Title: Mus musculus Androgen-induced gene 1 protein (Aig1)

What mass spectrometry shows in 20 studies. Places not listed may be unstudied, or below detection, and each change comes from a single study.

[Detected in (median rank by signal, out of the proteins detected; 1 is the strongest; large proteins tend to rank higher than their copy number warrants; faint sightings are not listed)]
MIN6 cells: no. 340 of 8300 (1 study)
cardiomyocytes: no. 1900 of 5500 (1 study)
gastric epithelial cells: no. 2700 of 4400 (1 study)
primary neurons: no. 4100 of 9200 (1 study)
cardiac outflow tract: no. 3400 of 6200 (1 study)
brain: no. 4200 of 8300 (3 studies, 3900 to 6200)
hippocampal neurons: no. 4300 of 8000 (1 study)
thoracic aorta: no. 4300 of 7900 (1 study)
hypothalamus: no. 3900 of 6600 (2 studies, 2900 to 4900)
striatum: no. 4400 of 7800 (1 study)
kidney: no. 6900 of 11000 (1 study)

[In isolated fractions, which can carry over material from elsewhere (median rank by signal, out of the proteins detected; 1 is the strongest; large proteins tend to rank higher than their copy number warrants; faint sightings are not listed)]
brain, extracellular vesicles: no. 260 of 1300 (1 study)

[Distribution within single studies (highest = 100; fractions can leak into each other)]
dorsal root ganglion 100, dorsal spinal cord 44

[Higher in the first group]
oxaliplatin (50 uM, 48 h) vs vehicle [cultured dorsal root ganglion explants of adult wild-type mice]: 1.6× (n=4)
Ctu1 knockout vs control, both with 50 nM rapamycin [mouse EPP2 pancreatic cancer cells with doxycycline-induced Cas9]: 2.4× (n=5)
Elp3 knockout vs control, both with 50 nM rapamycin [mouse EPP2 pancreatic cancer cells with doxycycline-induced Cas9]: 3.2× (n=5)
50 nM rapamycin (40 h) vs DMSO in Ctu1 knockout cells [mouse EPP2 pancreatic cancer cells with doxycycline-induced Cas9]: 1.9× (n=5)
50 nM rapamycin (40 h) vs DMSO in Elp3 knockout cells [mouse EPP2 pancreatic cancer cells with doxycycline-induced Cas9]: 2.1× (n=5)
type 2 diabetes (DMSO vehicle) vs healthy control [hippocampus of adult mice]: quantified only in diabetic DMSO (n=4)
hepatocyte-specific Atg7 knockout vs control [cytoplasmic fraction of livers from 3-month-old C57BL/6 mice]: 7.2×

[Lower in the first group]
day 3 vs day 0 of reprogramming, CYLD-deficient [mouse embryonic fibroblasts and early iPSC colonies during reprogramming with Yamanaka factors]: 1.9× (n=3)

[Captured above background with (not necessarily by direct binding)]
PSD95 intrabody-TurboID vs control TurboID, wild-type mice, 6 months [biotinylated proteins captured from hippocampal CA1 pyramidal neurons of mice]: quantified only in WT 6m PSD95 (n=4)
Anxa1-Cre APEX2 pull-down vs Cre-negative control, Lrrk2 G2019S vehicle [streptavidin pull-downs of APEX2-biotinylated proteins from the substantia nigra pars compacta of adult mice with Anxa1-Cre-targeted dopamine neurons]: quantified only in G2019S vehicle (n=3)

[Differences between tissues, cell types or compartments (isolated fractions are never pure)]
dorsal spinal cord vs dorsal root ganglia [Mus musculus]: 2.2× lower (n=6)